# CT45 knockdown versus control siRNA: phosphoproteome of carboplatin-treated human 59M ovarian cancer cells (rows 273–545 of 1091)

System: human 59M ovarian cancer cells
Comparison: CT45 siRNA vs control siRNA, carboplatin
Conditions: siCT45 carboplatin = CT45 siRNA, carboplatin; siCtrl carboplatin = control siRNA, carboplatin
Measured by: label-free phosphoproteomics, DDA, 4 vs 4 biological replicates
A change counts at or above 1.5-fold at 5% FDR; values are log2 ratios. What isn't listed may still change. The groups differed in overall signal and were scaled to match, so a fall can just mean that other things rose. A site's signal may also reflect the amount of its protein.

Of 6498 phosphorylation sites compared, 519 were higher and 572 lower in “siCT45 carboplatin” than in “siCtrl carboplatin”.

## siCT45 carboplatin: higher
TRA2A S84 and/or S86 and/or T88 Transformer-2 protein homolog alpha [Q13595]: +1.5, 4/4 agree, q=0.03
MAP1S S657 Microtubule-associated protein 1S [Q66K74]: +1.5, 4/4 agree, q=0.01
SCRIB T1545 Protein scribble homolog [Q14160]: +1.5, 3/3 agree, q=0.05
MAP1B S1406 Microtubule-associated protein 1B [P46821]: +1.5, 4/4 agree, q=0.004
ERBIN S1079 Erbin [Q96RT1]: +1.5, 4/4 agree, q=0.01
TJP1 S179 Tight junction protein 1 [Q07157]: +1.5, 4/4 agree, q=0.04
ARHGAP17 T757 Rho GTPase-activating protein 17 [Q68EM7]: +1.5, 4/4 agree, q=0.004
SHROOM2 S1036 Protein Shroom2 [Q13796]: +1.5, 3/3 agree, q=0.01
SHROOM2 S1039 Protein Shroom2 [Q13796]: +1.5, 3/3 agree, q=0.01
CEP43 S152 Centrosomal protein 43 [O95684]: +1.5, 4/4 agree, q=0.003
SRP72 S630 Signal recognition particle subunit SRP72 [O76094]: +1.5, 4/4 agree, q=0.004
RBM34 S28 RNA-binding protein 34 [P42696]: +1.5, 3/3 agree, q=0.05
TP53BP1 T1756 TP53-binding protein 1 [Q12888]: +1.5, 2/2 agree, q=0.04
NKTR S1061 and/or S1062 NK-tumor recognition protein [P30414]: +1.5, 4/4 agree, q=0.02
FNDC3A S203 Fibronectin type-III domain-containing protein 3A [Q9Y2H6]: +1.5, 4/4 agree, q=0.005
LIN37 S135 Protein lin-37 homolog [Q96GY3]: +1.4, 3/3 agree, q=0.03
LIN37 S137 Protein lin-37 homolog [Q96GY3]: +1.4, 3/3 agree, q=0.03
BMP2K S1029 BMP-2-inducible protein kinase [Q9NSY1]: +1.4, 4/4 agree, q=0.005
FCHO2 S508 F-BAR domain only protein 2 [Q0JRZ9]: +1.4, 3/3 agree, q=0.02
TMF1 S77 TATA element modulatory factor [P82094]: +1.4, 3/3 agree, q=0.03
PRRC2A S1092 Protein PRRC2A [P48634]: +1.4, 4/4 agree, q=0.04
RACGAP1 S593 Rac GTPase-activating protein 1 [Q9H0H5]: +1.4, 2/2 agree, q=0.01
HRH1 S233 Histamine H1 receptor [P35367]: +1.4, 3/3 agree, q=0.02
ASPH S29 Aspartyl/asparaginyl beta-hydroxylase [Q12797]: +1.4, 4/4 agree, q=0.01
LMNB2 S421 Lamin-B2 [J9JID7]: +1.4, 2/2 agree, q=0.05
PPP6R3 S524 Serine/threonine-protein phosphatase 6 regulatory subunit 3 [Q5H9R7]: +1.4, 3/3 agree, q=0.02
DSG2 S703 Desmoglein-2 [Q14126]: +1.4, 4/4 agree, q=0.02
SRRM2 S876 Serine/arginine repetitive matrix protein 2 [Q9UQ35]: +1.4, 4/4 agree, q=0.01
SVIL S261 Supervillin [O95425]: +1.4, 2/2 agree, q=0.02
ZC3H18 T796 Zinc finger CCCH domain-containing protein 18 [Q86VM9]: +1.4, 3/3 agree, q=0.01
HRH1 S230 Histamine H1 receptor [P35367]: +1.4, 3/3 agree, q=0.02
EML4 S144 Echinoderm microtubule-associated protein-like 4 [Q9HC35]: +1.4, 4/4 agree, q=0.02
MDC1 S998 Mediator of DNA damage checkpoint protein 1 [Q14676]: +1.4, 4/4 agree, q=0.02
ZYX T274 Zyxin [Q15942]: +1.4, 4/4 agree, q=0.02
MPRIP S224 Myosin phosphatase Rho-interacting protein [Q6WCQ1]: +1.4, 3/3 agree, q=0.01
AFF4 S487 AF4/FMR2 family member 4 [Q9UHB7]: +1.4, 4/4 agree, q=0.01
POLA1 S190 DNA polymerase alpha catalytic subunit [P09884]: +1.4, 2/2 agree, q=0.03
TP53BP1 S1701 and/or S1705 TP53-binding protein 1 [Q12888]: +1.3, 4/4 agree, q=0.006
PDCD6IP T738 Programmed cell death 6-interacting protein [Q8WUM4]: +1.3, 4/4 agree, q=0.01
MAP7D1 S368 MAP7 domain-containing protein 1 [Q3KQU3]: +1.3, 4/4 agree, q=0.04
CCDC61 S334 and/or S336 Centrosomal protein CCDC61 [Q9Y6R9]: +1.3, 2/2 agree, q=0.03
TJP1 S178 Tight junction protein 1 [Q07157]: +1.3, 4/4 agree, q=0.01
RFFL S226 and/or S229 E3 ubiquitin-protein ligase rififylin [Q8WZ73]: +1.3, 4/4 agree, q=0.006
SRRM2 S2071 Serine/arginine repetitive matrix protein 2 [Q9UQ35]: +1.3, 4/4 agree, q=0.03
SRRM2 T2069 Serine/arginine repetitive matrix protein 2 [Q9UQ35]: +1.3, 4/4 agree, q=0.03
AFAP1 T663 Actin filament-associated protein 1 [Q8N556]: +1.3, 4/4 agree, q=0.003
SLC26A2 S12 Sulfate transporter [P50443]: +1.3, 4/4 agree, q=0.01
SRRM2 S2067 Serine/arginine repetitive matrix protein 2 [Q9UQ35]: +1.3, 4/4 agree, q=0.03
UBR4 T2724 E3 ubiquitin-protein ligase UBR4 [Q5T4S7]: +1.3, 4/4 agree, q=0.03
SEC61B S14 Protein transport protein Sec61 subunit beta [P60468]: +1.3, 2/2 agree, q=0.03
SQSTM1 T269 Sequestosome-1 [Q13501]: +1.3, 4/4 agree, q=0.001
CHERP S813 and/or S815 and/or S817 Calcium homeostasis endoplasmic reticulum protein [Q8IWX8]: +1.3, 4/4 agree, q=0.01
MAP1B S1443 Microtubule-associated protein 1B [P46821]: +1.3, 4/4 agree, q=0.002
DOCK10 S1295 Dedicator of cytokinesis protein 10 [Q96BY6]: +1.3, 4/4 agree, q=0.003
PCDH1 S973 Protocadherin-1 [Q08174]: +1.3, 4/4 agree, q=0.03
SRRM2 S1876 Serine/arginine repetitive matrix protein 2 [Q9UQ35]: +1.3, 3/3 agree, q=0.03
TMEM164 S71 Transmembrane protein 164 [Q5U3C3]: +1.3, 3/3 agree, q=0.04
CEP112 S171 and/or S173 Centrosomal protein of 112 kDa [Q8N8E3]: +1.3, 3/3 agree, q=0.02
KBTBD11 S310 and/or S314 Kelch repeat and BTB domain-containing protein 11 [O94819]: +1.3, 4/4 agree, q=0.03
RANBP2/RGPD4/RGPD5 T2458 E3 SUMO-protein ligase RanBP2 [P49792]: +1.3, 4/4 agree, q=0.04
MPRIP S360 Myosin phosphatase Rho-interacting protein [Q6WCQ1]: +1.3, 3/3 agree, q=0.04
GJA1 S365 Gap junction alpha-1 protein [P17302]: +1.3, 4/4 agree, q=0.005
ZNF185 S519 Zinc finger protein 185 [O15231]: +1.3, 4/4 agree, q=0.03
DTL S512 Denticleless protein homolog [Q9NZJ0]: +1.3, 3/3 agree, q=0.03
GJA1 S368 Gap junction alpha-1 protein [P17302]: +1.3, 4/4 agree, q=0.01
SRRM1 S653 Serine/arginine repetitive matrix protein 1 [Q8IYB3]: +1.3, 4/4 agree, q=0.03
NFX1 S150 Transcriptional repressor NF-X1 [Q12986]: +1.3, 4/4 agree, q=0.02
RANBP2 T779 E3 SUMO-protein ligase RanBP2 [P49792]: +1.3, 4/4 agree, q=0.003
LMO7 S1593 LIM domain only protein 7 [Q8WWI1]: +1.3, 4/4 agree, q=0.01
ABLIM3 S282 Actin-binding LIM protein 3 [O94929]: +1.3, 4/4 agree, q=0.007
THRAP3 S315 Thyroid hormone receptor-associated protein 3 [Q9Y2W1]: +1.2, 4/4 agree, q=0.02
CDK13 S400 Cyclin-dependent kinase 13 [Q14004]: +1.2, 4/4 agree, q=0.02
CDK13 S395 and/or S397 Cyclin-dependent kinase 13 [Q14004]: +1.2, 4/4 agree, q=0.02
HSF1 S307 Heat shock factor protein 1 [Q00613]: +1.2, 4/4 agree, q=0.04
SPECC1L S385 Cytospin-A [Q69YQ0]: +1.2, 2/2 agree, q=0.03
BCL7C S122 B-cell CLL/lymphoma 7 protein family member C [Q8WUZ0]: +1.2, 3/3 agree, q=0.02
EIF4G1 T207 Eukaryotic translation initiation factor 4 gamma 1 [Q04637]: +1.2, 2/2 agree, q=0.05
EIF4B S422 Eukaryotic translation initiation factor 4B [P23588]: +1.2, 4/4 agree, q=0.01
GJA1 S364 Gap junction alpha-1 protein [P17302]: +1.2, 4/4 agree, q=0.009
CSRP1 S192 Cysteine and glycine-rich protein 1 [P21291]: +1.2, 4/4 agree, q=0.05
BRD2 S298 and/or S301 Bromodomain-containing protein 2 [P25440]: +1.2, 4/4 agree, q=0.008
DOCK10 S1292 Dedicator of cytokinesis protein 10 [Q96BY6]: +1.2, 4/4 agree, q=0.004
POLA1 S186 DNA polymerase alpha catalytic subunit [P09884]: +1.2, 2/2 agree, q=0.04
ARK2N S69 Protein ARK2N [Q96B23]: +1.2, 4/4 agree, q=0.008
PRRC2A S1085 Protein PRRC2A [P48634]: +1.2, 4/4 agree, q=0.04
HUWE1 S1395 E3 ubiquitin-protein ligase HUWE1 [Q7Z6Z7]: +1.2, 4/4 agree, q=0.02
NDE1 T243 and/or T246 Nuclear distribution protein nudE homolog 1 [Q9NXR1]: +1.2, 4/4 agree, q=0.04
AFAP1 S665 Actin filament-associated protein 1 [Q8N556]: +1.2, 4/4 agree, q=0.005
MAP1B S1248 Microtubule-associated protein 1B [P46821]: +1.2, 4/4 agree, q=0.006
DCLK1 S355 Serine/threonine-protein kinase DCLK1 [O15075]: +1.2, 3/3 agree, q=0.02
CTNNA1 T654 Catenin alpha-1 [P35221]: +1.2, 4/4 agree, q=0.04
HIRIP3 S196 and/or S199 HIRA-interacting protein 3 [Q9BW71]: +1.2, 4/4 agree, q=0.03
SMC1A S358 Structural maintenance of chromosomes protein 1A [Q14683]: +1.2, 4/4 agree, q=0.02
NUP98 S608 Nuclear pore complex protein Nup98-Nup96 [P52948]: +1.2, 4/4 agree, q=0.05
NCOR1 S1981 Nuclear receptor corepressor 1 [O75376]: +1.2, 3/3 agree, q=0.01
CEP170B S972 Centrosomal protein of 170 kDa protein B [Q9Y4F5]: +1.2, 4/4 agree, q=0.02
MAP1B S1438 Microtubule-associated protein 1B [P46821]: +1.2, 4/4 agree, q=0.003
SRRM2 S1857 Serine/arginine repetitive matrix protein 2 [Q9UQ35]: +1.2, 4/4 agree, q=0.04
CHAMP1 S651 and/or S653 Chromosome alignment-maintaining phosphoprotein 1 [Q96JM3]: +1.2, 4/4 agree, q=0.005
SRRM2 S1232 Serine/arginine repetitive matrix protein 2 [Q9UQ35]: +1.2, 4/4 agree, q=0.01
CGN S137 Cingulin [Q9P2M7]: +1.2, 2/2 agree, q=0.03
SQSTM1 S276 Sequestosome-1 [Q13501]: +1.2, 4/4 agree, q=0.003
ZYX S290 Zyxin [Q15942]: +1.2, 4/4 agree, q=0.04
MAP1B S1298 Microtubule-associated protein 1B [P46821]: +1.2, 4/4 agree, q=0.03
TNS1 T1370 Tensin-1 [Q9HBL0]: +1.2, 4/4 agree, q=0.008
SRRM1 S626 and/or S628 Serine/arginine repetitive matrix protein 1 [Q8IYB3]: +1.2, 4/4 agree, q=0.02
CANX S564 Calnexin [P27824]: +1.2, 4/4 agree, q=0.04
MAP1B S1421 Microtubule-associated protein 1B [P46821]: +1.2, 4/4 agree, q=0.01
THRAP3 S320 Thyroid hormone receptor-associated protein 3 [Q9Y2W1]: +1.2, 4/4 agree, q=0.01
MAP1B S2211 Microtubule-associated protein 1B [P46821]: +1.2, 4/4 agree, q=0.01
NCOR1 S1977 Nuclear receptor corepressor 1 [O75376]: +1.2, 4/4 agree, q=0.007
ZFP36L1 S92 mRNA decay activator protein ZFP36L1 [Q07352]: +1.2, 4/4 agree, q=0.04
SRRM2 T2104 Serine/arginine repetitive matrix protein 2 [Q9UQ35]: +1.1, 4/4 agree, q=0.008
MAP1B S2209 Microtubule-associated protein 1B [P46821]: +1.1, 4/4 agree, q=0.01
DDX47 S9 Probable ATP-dependent RNA helicase DDX47 [Q9H0S4]: +1.1, 3/3 agree, q=0.04
WASHC2C T331 WASH complex subunit 2C [Q9Y4E1]: +1.1, 4/4 agree, q=0.04
EPB41L2 S715 Band 4.1-like protein 2 [O43491]: +1.1, 4/4 agree, q=0.005
SRRM2 S950 Serine/arginine repetitive matrix protein 2 [Q9UQ35]: +1.1, 4/4 agree, q=0.02
PRKAR1A S77 cAMP-dependent protein kinase type I-alpha regulatory subunit [P10644]: +1.1, 4/4 agree, q=0.02
STXBP5 S781 Syntaxin-binding protein 5 [Q5T5C0]: +1.1, 4/4 agree, q=0.03
MAGED2 S5 Melanoma-associated antigen D2 [Q9UNF1]: +1.1, 4/4 agree, q=0.008
ADD3 S681 Gamma-adducin [Q9UEY8]: +1.1, 4/4 agree, q=0.04
SNX11 S192 and/or S194 Sorting nexin-11 [Q9Y5W9]: +1.1, 4/4 agree, q=0.005
ZMYM3 S172 Zinc finger MYM-type protein 3 [Q14202]: +1.1, 4/4 agree, q=0.02
PRP4K S328 and/or S330 Serine/threonine-protein kinase PRP4 homolog [Q13523]: +1.1, 4/4 agree, q=0.04
SRRM1 S740 Serine/arginine repetitive matrix protein 1 [Q8IYB3]: +1.1, 4/4 agree, q=0.003
SRRM1 S694 Serine/arginine repetitive matrix protein 1 [Q8IYB3]: +1.1, 4/4 agree, q=0.004
HDGFL2 S633 Hepatoma-derived growth factor-related protein 2 [Q7Z4V5]: +1.1, 4/4 agree, q=0.03
LUZP1 T677 Leucine zipper protein 1 [Q86V48]: +1.1, 4/4 agree, q=0.02
RETREG2 S138 Reticulophagy regulator 2 [Q8NC44]: +1.1, 2/2 agree, q=0.05
GLYR1 S130 and/or S132 Cytokine-like nuclear factor N-PAC [Q49A26]: +1.1, 4/4 agree, q=0.02
SCARF2 S651 and/or S653 Scavenger receptor class F member 2 [Q96GP6]: +1.1, 4/4 agree, q=0.01
DBN1 S345 Drebrin [Q16643]: +1.1, 4/4 agree, q=0.01
TGFB1I1 S141 Transforming growth factor beta-1-induced transcript 1 protein [O43294]: +1.1, 4/4 agree, q=0.01
SCARF2 S687 Scavenger receptor class F member 2 [Q96GP6]: +1.1, 3/3 agree, q=0.007
MAP1B S1782 Microtubule-associated protein 1B [P46821]: +1.1, 4/4 agree, q=0.006
CENPF S1722 Centromere protein F [P49454]: +1.1, 4/4 agree, q=0.02

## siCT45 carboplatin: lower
AFTPH S518 Aftiphilin [Q6ULP2]: -1.5, 3/3 agree, q=0.03
SMARCA5 S116 SWI/SNF-related matrix-associated actin-dependent regulator of chromatin subfamily A member 5 [O60264]: -1.4, 4/4 agree, q=0.02
STK10 S20 Serine/threonine-protein kinase 10 [O94804]: -1.4, 3/3 agree, q=0.04
RPTOR S877 Regulatory-associated protein of mTOR [Q8N122]: -1.4, 4/4 agree, q=0.006
FTH1 S179 Ferritin heavy chain [P02794]: -1.4, 4/4 agree, q=0.004
RBBP6 S861 E3 ubiquitin-protein ligase RBBP6 [Q7Z6E9]: -1.4, 4/4 agree, q=0.02
ARHGAP29 S1185 Rho GTPase-activating protein 29 [Q52LW3]: -1.4, 2/2 agree, q=0.02
TP53BP1 S380 TP53-binding protein 1 [Q12888]: -1.4, 4/4 agree, q=0.006
TMEM115 T329 Transmembrane protein 115 [Q12893]: -1.4, 3/3 agree, q=0.009
MYO1C S736 Unconventional myosin-Ic [O00159]: -1.4, 2/2 agree, q=0.04
KIF13A S1287 Kinesin-like protein KIF13A [Q9H1H9]: -1.4, 3/3 agree, q=0.02
USP24 S1943 Ubiquitin carboxyl-terminal hydrolase 24 [Q9UPU5]: -1.4, 4/4 agree, q=0.008
BAIAP2 S366 BAR/IMD domain-containing adapter protein 2 [Q9UQB8]: -1.4, 4/4 agree, q=0.006
SSR3 S105 Translocon-associated protein subunit gamma [Q9UNL2]: -1.4, 4/4 agree, q=0.005
CHAMP1 S145 Chromosome alignment-maintaining phosphoprotein 1 [Q96JM3]: -1.4, 4/4 agree, q=0.01
RBM12B S105 RNA-binding protein 12B [Q8IXT5]: -1.4, 2/2 agree, q=0.01
CLASP1 S600 CLIP-associating protein 1 [Q7Z460]: -1.4, 3/3 agree, q=0.008
HNRNPLL S35 Heterogeneous nuclear ribonucleoprotein L-like [Q8WVV9]: -1.4, 3/3 agree, q=0.01
SEC31A S799 Protein transport protein Sec31A [O94979]: -1.4, 4/4 agree, q=0.03
PTPN12 S567 Tyrosine-protein phosphatase non-receptor type 12 [Q05209]: -1.4, 4/4 agree, q=0.05
CD2AP S458 CD2-associated protein [Q9Y5K6]: -1.4, 4/4 agree, q=0.002
SRRM1 S645 Serine/arginine repetitive matrix protein 1 [Q8IYB3]: -1.4, 4/4 agree, q=0.004
TNIK S769 TRAF2 and NCK-interacting protein kinase [Q9UKE5]: -1.4, 4/4 agree, q=0.007
HTATSF1 S498 17S U2 SnRNP complex component HTATSF1 [O43719]: -1.4, 4/4 agree, q=0.02
FAM169A S449 Soluble lamin-associated protein of 75 kDa [Q9Y6X4]: -1.4, 2/2 agree, q=0.04
ITPR3 S1832 Inositol 1,4,5-trisphosphate-gated calcium channel ITPR3 [Q14573]: -1.4, 4/4 agree, q=0.02
WWTR1 S105 WW domain-containing transcription regulator protein 1 [Q9GZV5]: -1.3, 4/4 agree, q=0.003
PAXBP1 S262 PAX3- and PAX7-binding protein 1 [Q9Y5B6]: -1.3, 4/4 agree, q=0.01
IRF2BP1 S436 Interferon regulatory factor 2-binding protein 1 [Q8IU81]: -1.3, 4/4 agree, q=0.05
LUC7L2 S384 Putative RNA-binding protein Luc7-like 2 [Q9Y383]: -1.3, 3/3 agree, q=0.02
PHC3 S263 Polyhomeotic-like protein 3 [Q8NDX5]: -1.3, 4/4 agree, q=0.02
MARCKSL1 T148 MARCKS-related protein [P49006]: -1.3, 3/3 agree, q=0.02
RBMXL1 S88 RNA binding motif protein, X-linked-like-1 [Q96E39]: -1.3, 4/4 agree, q=0.01
THRAP3 S248 Thyroid hormone receptor-associated protein 3 [Q9Y2W1]: -1.3, 4/4 agree, q=0.01
LEMD2 S499 LEM domain-containing protein 2 [Q8NC56]: -1.3, 4/4 agree, q=0.003
TJP2 S244 Tight junction protein 2 [Q9UDY2]: -1.3, 4/4 agree, q=0.03
SRRM2 S2581 Serine/arginine repetitive matrix protein 2 [Q9UQ35]: -1.3, 4/4 agree, q=0.01
RBM33 S205 RNA-binding protein 33 [Q96EV2]: -1.3, 3/3 agree, q=0.05
C2CD5 T278 C2 domain-containing protein 5 [Q86YS7]: -1.3, 2/2 agree, q=0.04
C11orf96 S93 Uncharacterized protein C11orf96 [Q7Z7L8]: -1.3, 3/3 agree, q=0.01
CDKN1B S175 Cyclin-dependent kinase inhibitor 1B [P46527]: -1.3, 2/2 agree, q=0.04
KIF13B S1391 Kinesin-like protein KIF13B [Q9NQT8]: -1.3, 2/2 agree, q=0.02
PI4KB S277 Phosphatidylinositol 4-kinase beta [Q9UBF8]: -1.3, 4/4 agree, q=0.03
PTMS S5 Parathymosin [P20962]: -1.3, 4/4 agree, q=0.03
PDLIM4 S112 PDZ and LIM domain protein 4 [P50479]: -1.3, 4/4 agree, q=0.01
ZZZ3 S606 ZZ-type zinc finger-containing protein 3 [Q8IYH5]: -1.3, 4/4 agree, q=0.01
MICAL2 S515 [F-actin]-monooxygenase MICAL2 [O94851]: -1.3, 4/4 agree, q=0.01
NUP88 S35 Nuclear pore complex protein Nup88 [Q99567]: -1.3, 2/2 agree, q=0.01
ASAP2 S701 Arf-GAP with SH3 domain, ANK repeat and PH domain-containing protein 2 [O43150]: -1.2, 4/4 agree, q=0.01
RBBP6 S960 E3 ubiquitin-protein ligase RBBP6 [Q7Z6E9]: -1.2, 4/4 agree, q=0.02
ITPR3 S934 Inositol 1,4,5-trisphosphate-gated calcium channel ITPR3 [Q14573]: -1.2, 4/4 agree, q=0.01
PDS5A S1195 Sister chromatid cohesion protein PDS5 homolog A [Q29RF7]: -1.2, 2/2 agree, q=0.02
SAFB S604 Scaffold attachment factor B1 [Q15424]: -1.2, 4/4 agree, q=0.05
IQSEC1 S417 IQ motif and SEC7 domain-containing protein 1 [Q6DN90]: -1.2, 3/3 agree, q=0.01
PHB2 S91 Prohibitin-2 [Q99623]: -1.2, 3/3 agree, q=0.01
PDCD4 S94 Programmed cell death protein 4 [Q53EL6]: -1.2, 3/3 agree, q=0.02
TBC1D10B T148 TBC1 domain family member 10B [Q4KMP7]: -1.2, 4/4 agree, q=0.003
NCOA7 T358 Nuclear receptor coactivator 7 [Q8NI08]: -1.2, 4/4 agree, q=0.03
CIC S664 Protein capicua homolog [Q96RK0]: -1.2, 3/3 agree, q=0.05
PLEKHG3 S631 Pleckstrin homology domain-containing family G member 3 [A1L390]: -1.2, 2/2 agree, q=0.04
HERC1 S2720 Probable E3 ubiquitin-protein ligase HERC1 [Q15751]: -1.2, 3/3 agree, q=0.02
PPP2R5E S33 Serine/threonine-protein phosphatase 2A 56 kDa regulatory subunit epsilon isoform [Q16537]: -1.2, 4/4 agree, q=0.01
RBM8A S56 RNA-binding protein 8A [Q9Y5S9]: -1.2, 4/4 agree, q=0.02
PBRM1 S1119 Protein polybromo-1 [Q86U86]: -1.2, 2/2 agree, q=0.01
HTATSF1 S702 17S U2 SnRNP complex component HTATSF1 [O43719]: -1.2, 4/4 agree, q=0.003
NAA10 S205 N-alpha-acetyltransferase 10 [P41227]: -1.2, 4/4 agree, q=0.03
SMARCC1 S822 SWI/SNF complex subunit SMARCC1 [Q92922]: -1.2, 2/2 agree, q=0.02
TMX4 S251 Thioredoxin-related transmembrane protein 4 [Q9H1E5]: -1.2, 4/4 agree, q=0.02
MARCKSL1 S22 MARCKS-related protein [P49006]: -1.2, 4/4 agree, q=0.01
MYBBP1A S11 Myb-binding protein 1A [Q9BQG0]: -1.2, 2/2 agree, q=0.04
CAVIN1 S167 Caveolae-associated protein 1 [Q6NZI2]: -1.2, 4/4 agree, q=0.03
EIF3D S161 Eukaryotic translation initiation factor 3 subunit D [O15371]: -1.2, 4/4 agree, q=0.01
THOC1 S560 THO complex subunit 1 [Q96FV9]: -1.2, 3/3 agree, q=0.04
MAP4 S384 Microtubule-associated protein 4 [P27816]: -1.2, 4/4 agree, q=0.009
KLC2 S582 Kinesin light chain 2 [Q9H0B6]: -1.2, 4/4 agree, q=0.009
MYO9B S1972 Unconventional myosin-IXb [Q13459]: -1.2, 2/2 agree, q=0.05
TBC1D10B S687 TBC1 domain family member 10B [Q4KMP7]: -1.2, 3/3 agree, q=0.03
WDR26 S121 WD repeat-containing protein 26 [Q9H7D7]: -1.1, 4/4 agree, q=0.01
DOCK5 S1742 Dedicator of cytokinesis protein 5 [Q9H7D0]: -1.1, 4/4 agree, q=0.02
MRE11 S678 Double-strand break repair protein MRE11 [P49959]: -1.1, 2/2 agree, q=0.02
ARFGEF1 S1079 Brefeldin A-inhibited guanine nucleotide-exchange protein 1 [Q9Y6D6]: -1.1, 4/4 agree, q=0.04
BCL2L13 S375 Bcl-2-like protein 13 [Q9BXK5]: -1.1, 3/3 agree, q=0.02
PLEC S1721 Plectin [Q15149]: -1.1, 4/4 agree, q=0.006
PPP1R13B S710 Apoptosis-stimulating of p53 protein 1 [Q96KQ4]: -1.1, 4/4 agree, q=0.03
PTPN2 S304 Tyrosine-protein phosphatase non-receptor type 2 [P17706]: -1.1, 4/4 agree, q=0.04
LMNA S429 Prelamin-A/C [P02545]: -1.1, 2/2 agree, q=0.03
CHMP2B S199 Charged multivesicular body protein 2b [Q9UQN3]: -1.1, 4/4 agree, q=0.02
CELSR1 S2761 and/or S2764 Cadherin EGF LAG seven-pass G-type receptor 1 [Q9NYQ6]: -1.1, 4/4 agree, q=0.02
ARVCF S203 Splicing regulator ARVCF [O00192]: -1.1, 3/3 agree, q=0.02
AHCTF1 S1533 Protein ELYS [Q8WYP5]: -1.1, 4/4 agree, q=0.01
PDPK1 S241 3-phosphoinositide-dependent protein kinase 1 [O15530]: -1.1, 3/3 agree, q=0.05
ASAP1 S1008 Arf-GAP with SH3 domain, ANK repeat and PH domain-containing protein 1 [Q9ULH1]: -1.1, 4/4 agree, q=0.02
SNTB2 S95 Beta-2-syntrophin [Q13425]: -1.1, 4/4 agree, q=0.02
ITPRID2 S318 Protein ITPRID2 [P28290]: -1.1, 4/4 agree, q=0.03
DSP S22 Desmoplakin [P15924]: -1.1, 4/4 agree, q=0.01
CEP170 S838 Centrosomal protein of 170 kDa [Q5SW79]: -1.1, 3/3 agree, q=0.01
VIM S339 Vimentin [P08670]: -1.1, 3/3 agree, q=0.02
EMD S171 Emerin [P50402]: -1.1, 2/2 agree, q=0.02
SRSF11 S449 Serine/arginine-rich splicing factor 11 [Q05519]: -1.1, 4/4 agree, q=0.02
PPP1R37 S561 Protein phosphatase 1 regulatory subunit 37 [O75864]: -1.1, 2/2 agree, q=0.04
CIC S1082 Protein capicua homolog [Q96RK0]: -1.1, 3/3 agree, q=0.04
MIER1 S377 Mesoderm induction early response protein 1 [Q8N108]: -1.1, 4/4 agree, q=0.01
CEP170 S785 Centrosomal protein of 170 kDa [Q5SW79]: -1.1, 2/2 agree, q=0.02
TBC1D10B S658 TBC1 domain family member 10B [Q4KMP7]: -1.1, 4/4 agree, q=0.003
CIC S776 and/or S780 Protein capicua homolog [Q96RK0]: -1.1, 4/4 agree, q=0.008
RBBP6 S1277 E3 ubiquitin-protein ligase RBBP6 [Q7Z6E9]: -1.1, 4/4 agree, q=0.02
WARS1 S467 Tryptophan--tRNA ligase, cytoplasmic [P23381]: -1.1, 2/2 agree, q=0.04
BRD3 S263 Bromodomain-containing protein 3 [Q15059]: -1.1, 3/3 agree, q=0.02
DCDC2 S270 Doublecortin domain-containing protein 2 [Q9UHG0]: -1.1, 4/4 agree, q=0.009
RBMX S88 RNA-binding motif protein, X chromosome [P38159]: -1.1, 3/3 agree, q=0.03
CDC42EP4 S118 Cdc42 effector protein 4 [Q9H3Q1]: -1.1, 3/3 agree, q=0.02
LIMCH1 S973 LIM and calponin homology domains-containing protein 1 [Q9UPQ0]: -1.1, 4/4 agree, q=0.03
VPS4A S97 Vacuolar protein sorting-associated protein 4A [Q9UN37]: -1.1, 3/3 agree, q=0.04
NHSL3 S545 NHS-like protein 3 [Q9P206]: -1.1, 4/4 agree, q=0.01
SPAG1 S423 Sperm-associated antigen 1 [Q07617]: -1.1, 4/4 agree, q=0.01
PDCD4 S457 Programmed cell death protein 4 [Q53EL6]: -1.1, 4/4 agree, q=0.01
SPTBN1 S2102 Spectrin beta chain, non-erythrocytic 1 [Q01082]: -1.1, 4/4 agree, q=0.02
REXO1 S358 RNA exonuclease 1 homolog [Q8N1G1]: -1.1, 4/4 agree, q=0.01
KIF20A S825 Kinesin-like protein KIF20A [O95235]: -1.1, 4/4 agree, q=0.01
NAP1L4 S7 Nucleosome assembly protein 1-like 4 [Q99733]: -1.1, 4/4 agree, q=0.04
RBM12B T100 RNA-binding protein 12B [Q8IXT5]: -1.1, 4/4 agree, q=0.03
OBI1 S210 ORC ubiquitin ligase 1 [Q5W0B1]: -1.1, 4/4 agree, q=0.04
TRIM2 S456 and/or S459 Tripartite motif-containing protein 2 [Q9C040]: -1.1, 4/4 agree, q=0.02
HSD17B4 S318 Peroxisomal multifunctional enzyme type 2 [P51659]: -1.1, 3/3 agree, q=0.01
DNAJC5 S12 DnaJ homolog subfamily C member 5 [Q9H3Z4]: -1.1, 4/4 agree, q=0.009
KRT8 S43 Keratin, type II cytoskeletal 8 [P05787]: -1.1, 3/3 agree, q=0.03
CHD1 S1096 Chromodomain-helicase-DNA-binding protein 1 [O14646]: -1.1, 3/3 agree, q=0.05
ARHGEF11 S1458 Rho guanine nucleotide exchange factor 11 [O15085]: -1.1, 4/4 agree, q=0.03
CHD1 S1098 Chromodomain-helicase-DNA-binding protein 1 [O14646]: -1.0, 4/4 agree, q=0.03
BAIAP2L1 S354 BAR/IMD domain-containing adapter protein 2-like 1 [Q9UHR4]: -1.0, 4/4 agree, q=0.02
RFTN1 S199 Raftlin [Q14699]: -1.0, 4/4 agree, q=0.03
HDGF S165 Hepatoma-derived growth factor [P51858]: -1.0, 4/4 agree, q=0.006
ARAP3 S1473 and/or S1474 Arf-GAP with Rho-GAP domain, ANK repeat and PH domain-containing protein 3 [Q8WWN8]: -1.0, 4/4 agree, q=0.01
WDR70 S638 WD repeat-containing protein 70 [Q9NW82]: -1.0, 4/4 agree, q=0.02
FOXO3 S7 and/or S12 Forkhead box protein O3 [O43524]: -1.0, 3/3 agree, q=0.03
HECW2 S48 E3 ubiquitin-protein ligase HECW2 [Q9P2P5]: -1.0, 4/4 agree, q=0.02